Title: LOC_Os10g30580 – Cell division cycle protein 48, putative, expressed in Oryza sativa

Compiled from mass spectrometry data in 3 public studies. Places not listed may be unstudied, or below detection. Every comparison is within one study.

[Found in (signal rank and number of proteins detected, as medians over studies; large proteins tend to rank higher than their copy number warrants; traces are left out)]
• anther  #49 of 1700 (1 study)
• leaf (Oryza sativa with Magnaporthe oryzae)  #110 of 2300 (1 study)
• leaf  #1500 of 6600 (2 studies, 120 to 2900)